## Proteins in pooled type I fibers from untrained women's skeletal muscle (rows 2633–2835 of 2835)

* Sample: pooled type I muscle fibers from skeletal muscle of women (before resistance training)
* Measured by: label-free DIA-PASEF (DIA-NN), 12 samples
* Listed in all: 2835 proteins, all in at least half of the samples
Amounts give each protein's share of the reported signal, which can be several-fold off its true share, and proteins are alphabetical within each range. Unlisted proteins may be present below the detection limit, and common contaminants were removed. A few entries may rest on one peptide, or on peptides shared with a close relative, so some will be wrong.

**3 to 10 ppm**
* ABRA – Actin-binding Rho-activating protein
* ACOT8 – Acyl-coenzyme A thioesterase 8
* ACYP1 – Acylphosphatase-1
* ADIRF – Adipogenesis regulatory factor
* AGBL1 – Cytosolic carboxypeptidase 4
* AK6 – Adenylate kinase isoenzyme 6
* AKAP7 – A-kinase anchor protein 7 isoform gamma
* AKT1 – RAC-alpha serine/threonine-protein kinase
* AP1G1 – AP-1 complex subunit gamma-1
* API5 – Apoptosis inhibitor 5
* APOC3 – Apolipoprotein C-III
* APOL2 – Apolipoprotein L2
* ARHGAP10 – Rho GTPase-activating protein 10
* ARHGEF6 – Rho guanine nucleotide exchange factor 6
* ARPP19 – cAMP-regulated phosphoprotein 19
* ARRB1 – Beta-arrestin-1
* ASB10 – Ankyrin repeat and SOCS box protein 10
* ASB2 – Ankyrin repeat and SOCS box protein 2
* ASPSCR1 – Tether containing UBX domain for GLUT4
* ATP6V1D – V-type proton ATPase subunit D
* BCAP29 – B-cell receptor-associated protein 29
* C12orf57 – Protein C10
* C1orf50 – Uncharacterized protein C1orf50
* CAVIN3 – Caveolae-associated protein 3
* CBFB – Core-binding factor subunit beta
* CCDC134 – Coiled-coil domain-containing protein 134
* CD81 – CD81 antigen
* CDC123 – Translation initiation factor eIF2 assembly protein
* CDK16 – Cyclin-dependent kinase 16
* CHMP3 – Charged multivesicular body protein 3
* COLGALT1 – Procollagen galactosyltransferase 1
* COX7A2L – Cytochrome c oxidase subunit 7A2-like, mitochondrial
* CPSF7 – Cleavage and polyadenylation specificity factor subunit 7
* CRBN – Protein cereblon
* CTNND1 – Catenin delta-1
* CTSL – Procathepsin L
* DENND10 – DENN domain-containing protein 10
* DHPS – Deoxyhypusine synthase
* DNAJB6 – DnaJ homolog subfamily B member 6
* DPP7 – Dipeptidyl peptidase 2
* EIF1B – Eukaryotic translation initiation factor 1b
* EMC10 – ER membrane protein complex subunit 10
* EPS15 – Epidermal growth factor receptor substrate 15
* EPS15L1 – Epidermal growth factor receptor substrate 15-like 1
* FBXO40 – F-box only protein 40
* FDX2 – Ferredoxin-2, mitochondrial
* FDXR – NADPH:adrenodoxin oxidoreductase, mitochondrial
* FILIP1L – Filamin A-interacting protein 1-like
* G6PD – Glucose-6-phosphate 1-dehydrogenase
* GDE1 – Glycerophosphodiester phosphodiesterase 1
* GLRX2 – Glutaredoxin-2, mitochondrial
* GMPR2 – GMP reductase 2
* GNL1 – Guanine nucleotide-binding protein-like 1
* GSTT2 – Glutathione S-transferase theta-2
* HBS1L – HBS1-like protein
* HLA-DPA1 – HLA class II histocompatibility antigen, DP alpha 1 chain
* HYCC1 – Hyccin
* IGKV3D-11 – Immunoglobulin kappa variable 3D-11
* IQSEC1 – IQ motif and SEC7 domain-containing protein 1
* ISCU – Iron-sulfur cluster assembly enzyme ISCU
* KBTBD12 – Kelch repeat and BTB domain-containing protein 12
* KCMF1 – E3 ubiquitin-protein ligase KCMF1
* KHDRBS1 – KH domain-containing, RNA-binding, signal transduction-associated protein 1
* KIAA1191 – Putative monooxygenase p33MONOX
* KMT2A – Histone-lysine N-methyltransferase 2A
* LAMP1 – Lysosome-associated membrane glycoprotein 1
* LIPE – Hormone-sensitive lipase
* LMAN2L – VIP36-like protein
* LSMEM1 – Leucine-rich single-pass membrane protein 1
* LTN1 – E3 ubiquitin-protein ligase listerin
* LYRM4 – LYR motif-containing protein 4
* MCAM – Cell surface glycoprotein MUC18
* MESD – LRP chaperone MESD
* MIA3 – Transport and Golgi organization protein 1 homolog
* MKNK1 – MAP kinase-interacting serine/threonine-protein kinase 1
* MMAA – Methylmalonic aciduria type A protein, mitochondrial
* MOCS3 – Adenylyltransferase and sulfurtransferase MOCS3
* MRPL15 – Large ribosomal subunit protein uL15m
* MRPL50 – Large ribosomal subunit protein mL50
* MRPS10 – Small ribosomal subunit protein uS10m
* MRPS14 – Small ribosomal subunit protein uS14m
* MT-ND3 – NADH-ubiquinone oxidoreductase chain 3
* MTDH – Protein LYRIC
* MTFMT – Methionyl-tRNA formyltransferase, mitochondrial
* MTFR1L – Mitochondrial fission regulator 1-like
* MVP – Major vault protein
* MYO1B – Unconventional myosin-Ib
* MYOF – Myoferlin
* NAA15 – N-alpha-acetyltransferase 15, NatA auxiliary subunit
* NASP – Nuclear autoantigenic sperm protein
* NDUFAF1 – Complex I intermediate-associated protein 30, mitochondrial
* NEDD4 – E3 ubiquitin-protein ligase NEDD4
* NMT1 – Glycylpeptide N-tetradecanoyltransferase 1
* NPC2 – NPC intracellular cholesterol transporter 2
* NUBP1 – Cytosolic Fe-S cluster assembly factor NUBP1
* OAT – Ornithine aminotransferase, mitochondrial
* ODR4 – Protein odr-4 homolog
* OMA1 – Metalloendopeptidase OMA1, mitochondrial
* OSBPL9 – Oxysterol-binding protein-related protein 9
* OSTC – Oligosaccharyltransferase complex subunit OSTC
* OXR1 – Oxidation resistance protein 1
* PALM2AKAP2 – PALM2-AKAP2 fusion protein
* PATJ – InaD-like protein
* PCDH1 – Protocadherin-1
* PDHA2 – Pyruvate dehydrogenase E1 component subunit alpha, testis-specific form, mitochondrial
* PEX14 – Peroxisomal membrane protein PEX14
* PLXDC2 – Plexin domain-containing protein 2
* POGLUT3 – Protein O-glucosyltransferase 3
* POLR2H – DNA-directed RNA polymerases I, II, and III subunit RPABC3
* POLR2I – DNA-directed RNA polymerase II subunit RPB9
* PPOX – Protoporphyrinogen oxidase
* PPP1R3D – Protein phosphatase 1 regulatory subunit 3D
* PPP4R1 – Serine/threonine-protein phosphatase 4 regulatory subunit 1
* PPP6C – Serine/threonine-protein phosphatase 6 catalytic subunit
* PPP6R2 – Serine/threonine-protein phosphatase 6 regulatory subunit 2
* PRPF8 – Pre-mRNA-processing-splicing factor 8
* PRRC2A – Protein PRRC2A
* PSMB9 – Proteasome subunit beta type-9
* PTGR3 – Prostaglandin reductase 3
* PTMA – Prothymosin alpha
* PVALB – Parvalbumin alpha
* QRICH1 – Transcriptional regulator QRICH1
* RAE1 – mRNA export factor RAE1
* RAP2C – Ras-related protein Rap-2c
* RBBP9 – Serine hydrolase RBBP9
* RILPL1 – RILP-like protein 1
* RPL19 – Large ribosomal subunit protein eL19
* RUVBL2 – RuvB-like 2
* SCAPER – S phase cyclin A-associated protein in the endoplasmic reticulum
* SCLY – Selenocysteine lyase
* SCRIB – Protein scribble homolog
* SH3KBP1 – SH3 domain-containing kinase-binding protein 1
* SIL1 – Nucleotide exchange factor SIL1
* SIPA1 – Signal-induced proliferation-associated protein 1
* SKIC2 – Superkiller complex protein 2
* SLC25A5 – ADP/ATP translocase 2
* SMARCC2 – SWI/SNF complex subunit SMARCC2
* SNX1 – Sorting nexin-1
* SNX12 – Sorting nexin-12
* SORBS3 – Vinexin
* SRGAP3 – SLIT-ROBO Rho GTPase-activating protein 3
* STARD10 – START domain-containing protein 10
* STAU2 – Double-stranded RNA-binding protein Staufen homolog 2
* STEAP4 – Metalloreductase STEAP4
* STK24 – Serine/threonine-protein kinase 24
* STRN – Striatin
* STX12 – Syntaxin-12
* STX7 – Syntaxin-7
* TAB1 – TGF-beta-activated kinase 1 and MAP3K7-binding protein 1
* THOC3 – THO complex subunit 3
* TIMM23 – Mitochondrial import inner membrane translocase subunit Tim23
* TMED2 – Transmembrane emp24 domain-containing protein 2
* TMOD3 – Tropomodulin-3
* TMUB1 – Transmembrane and ubiquitin-like domain-containing protein 1
* TNFAIP2 – Tumor necrosis factor alpha-induced protein 2
* TOR1AIP2 – Torsin-1A-interacting protein 2
* TPD52 – Tumor protein D52
* TXNDC9 – Thioredoxin domain-containing protein 9
* UAP1L1 – UDP-N-acetylhexosamine pyrophosphorylase-like protein 1
* UBE2D4 – Ubiquitin-conjugating enzyme E2 D4
* UBFD1 – Ubiquitin domain-containing protein UBFD1
* UBQLN4 – Ubiquilin-4
* UFL1 – E3 UFM1-protein ligase 1
* USP10 – Ubiquitin carboxyl-terminal hydrolase 10
* USP19 – Ubiquitin carboxyl-terminal hydrolase 19
* VCAN – Versican core protein
* VPS13A – Intermembrane lipid transfer protein VPS13A
* WASHC2A – WASH complex subunit 2A
* WDR26 – WD repeat-containing protein 26
* WDR44 – WD repeat-containing protein 44
* XPO7 – Exportin-7
* YARS2 – Tyrosine--tRNA ligase, mitochondrial

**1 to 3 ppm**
* ABCA8 – ABC-type organic anion transporter ABCA8
* ABCC9 – ATP-binding cassette sub-family C member 9
* ACTG1 – Actin, cytoplasmic 2
* ARHGEF10L – Rho guanine nucleotide exchange factor 10-like protein
* ARMC10 – Armadillo repeat-containing protein 10
* ATP6V0D1 – V-type proton ATPase subunit d 1
* CAMKV – CaM kinase-like vesicle-associated protein
* CHMP4B – Charged multivesicular body protein 4b
* CKAP5 – Cytoskeleton-associated protein 5
* COG2 – Conserved oligomeric Golgi complex subunit 2
* COPS7B – COP9 signalosome complex subunit 7b
* DNASE1L1 – Deoxyribonuclease-1-like 1
* EFEMP1 – EGF-containing fibulin-like extracellular matrix protein 1
* GAPVD1 – GTPase-activating protein and VPS9 domain-containing protein 1
* IGHV4-61 – Immunoglobulin heavy variable 4-61
* IPO4 – Importin-4
* MRPL30 – Large ribosomal subunit protein uL30m
* NTPCR – Cancer-related nucleoside-triphosphatase
* OSGEP – tRNA N6-adenosine threonylcarbamoyltransferase
* OSTF1 – Osteoclast-stimulating factor 1
* PANX1 – Pannexin-1
* PLCG1 – 1-phosphatidylinositol 4,5-bisphosphate phosphodiesterase gamma-1
* PPCDC – Phosphopantothenoylcysteine decarboxylase
* RMND5A – E3 ubiquitin-protein transferase RMND5A
* RPS6KB2 – Ribosomal protein S6 kinase beta-2
* SMAP – Small acidic protein
* TRPT1 – tRNA 2'-phosphotransferase 1
* UBE2V1 – Ubiquitin-conjugating enzyme E2 variant 1
* YBX1 – Y-box-binding protein 1

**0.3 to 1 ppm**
* FAM114A1 – Protein NOXP20
* MTIF3 – Translation initiation factor IF-3, mitochondrial